Bordetella pertussis uup – ATP-binding protein Uup

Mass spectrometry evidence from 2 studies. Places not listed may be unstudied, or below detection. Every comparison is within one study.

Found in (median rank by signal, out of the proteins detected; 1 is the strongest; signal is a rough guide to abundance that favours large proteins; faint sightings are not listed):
- cultured cells [#790 of 2300 (1 study)]

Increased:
- Bordetella pertussis Tohama I cultured in Steiner-Scholte medium | iron-depleted vs iron-replete medium, wild type | 1.8x (n=4)

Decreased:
- Bordetella pertussis Tohama I cultured in Steiner-Scholte medium | hfq deletion vs wild type, both in iron-depleted medium | 1.7x (n=4)